# At5g42250 – Alcohol dehydrogenase-like 7 in Arabidopsis thaliana [Q9FH04]

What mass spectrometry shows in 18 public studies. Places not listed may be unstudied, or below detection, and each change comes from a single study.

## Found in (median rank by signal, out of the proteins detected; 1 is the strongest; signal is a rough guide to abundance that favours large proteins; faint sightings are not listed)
- root  no. 1600 of 5700 (6 studies, 820 to 2200)
- seedling  no. 2800 of 6100 (5 studies, 2000 to 3400)
- whole plant  no. 3400 of 6500 (3 studies, 3100 to 7100)
- seed  no. 4700 of 7800 (1 study)

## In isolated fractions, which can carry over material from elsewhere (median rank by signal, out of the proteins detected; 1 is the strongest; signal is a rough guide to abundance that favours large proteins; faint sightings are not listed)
- hypocotyl, cytosol  no. 600 of 2900 (1 study)

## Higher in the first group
- imbibed (48 h) vs after-ripened seeds, monosomal fraction, in seeds of Arabidopsis thaliana accession Cvi-0: 3.9-fold (n=3)
- 96 h white light vs 0 h (etiolated), in whole seedlings of Arabidopsis thaliana Col-0 grown 3 days in the dark: 13-fold (n=3)
- var1-1 mutant vs wild type, under cold stress at 12 °C, in whole Arabidopsis thaliana plants: 12-fold (n=3)
- nitrogen starvation vs control with nitrogen, in Arabidopsis thaliana Col-0 plants: 1.7-fold (n=4)
- nitrogen starvation vs control with nitrogen, in atg5 knockout, in Arabidopsis thaliana plants: 1.7-fold (n=4)
- nitrogen starvation vs control with nitrogen, in atg7 knockout, in Arabidopsis thaliana plants: 2-fold (n=4)
- nitrogen starvation vs control with nitrogen, in atg8 nine-gene mutant, in Arabidopsis thaliana plants: 1.7-fold (n=4)